== Elongation factor Tu (tuf) in Campylobacter jejuni [O69303] ==

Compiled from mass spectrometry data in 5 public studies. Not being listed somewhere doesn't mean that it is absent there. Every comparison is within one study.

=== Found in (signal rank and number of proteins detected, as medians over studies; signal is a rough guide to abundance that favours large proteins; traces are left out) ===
  cultured cells	rank 2 of 1100 (3 studies, 1 to 3)
  cultured cells (Campylobacter jejuni with Lactococcus lactis)	rank 1 of 170 (1 study)

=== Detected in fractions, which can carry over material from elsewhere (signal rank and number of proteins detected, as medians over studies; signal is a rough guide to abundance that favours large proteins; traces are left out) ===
  cultured cells, periplasm	rank 5 of 330 (1 study)